TG 16:0_18:1_24:0

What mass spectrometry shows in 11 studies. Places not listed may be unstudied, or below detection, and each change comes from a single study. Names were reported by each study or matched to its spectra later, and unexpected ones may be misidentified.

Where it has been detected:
• liver (Mus musculus) — 3 studies
• Abram cells (Canis lupus familiaris) — 1 study
• Angus cells (Canis lupus familiaris) — 1 study
• C2 cells (Canis lupus familiaris) — 1 study
• CML10C2 cells (Canis lupus familiaris) — 1 study
• CMT12 cells (Canis lupus familiaris) — 1 study
• CMT27 cells (Canis lupus familiaris) — 1 study
• D17 cells (Canis lupus familiaris) — 1 study
• DH82 cells (Canis lupus familiaris) — 1 study
• Gracie cells (Canis lupus familiaris) — 1 study
• Moresco cells (Canis lupus familiaris) — 1 study
• OSA8 cells (Canis lupus familiaris) — 1 study
• Tyler1 cells (Canis lupus familiaris) — 1 study
• blood plasma (Homo sapiens) — 1 study
• bone (Homo sapiens) — 1 study
• U2OS cells (Homo sapiens) — 1 study
• Hep3B cells (Homo sapiens) — 1 study
• blood plasma (Mus musculus) — 1 study
• liver tumor (Mus musculus) — 1 study
• pancreatic tumor cancer cells (Mus musculus) — 1 study
• bone marrow-derived macrophages (Mus musculus) — 1 study
• perigonadal white adipose tissue (Mus musculus) — 1 study

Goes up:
• hepatocyte-specific Fitm2 knockout vs floxed control [liver of chow-fed mice]: 1.7× (n=5)
• dimerizer (24 h) vs untreated [human U2OS osteosarcoma cells expressing Dmr-PERK]: 2× (n=3)